== Dmel\CG17996 (COX assembly mitochondrial protein) in Drosophila melanogaster ==

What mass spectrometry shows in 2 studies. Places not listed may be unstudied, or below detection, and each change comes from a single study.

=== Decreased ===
• dissected guts of adult male Drosophila melanogaster; P. entomophila infection (16 h) vs uninfected: 3.4-fold (n=5)
• dissected guts of adult female Drosophila melanogaster; P. entomophila infection (16 h) vs uninfected: 3.3-fold (n=5)
• indirect flight muscles of adult Drosophila melanogaster; salm knockdown vs wild type: 2.8-fold (n=2)

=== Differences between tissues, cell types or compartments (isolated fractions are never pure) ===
• Drosophila melanogaster; jump muscle vs flight muscle: 2.5-fold lower (n=2)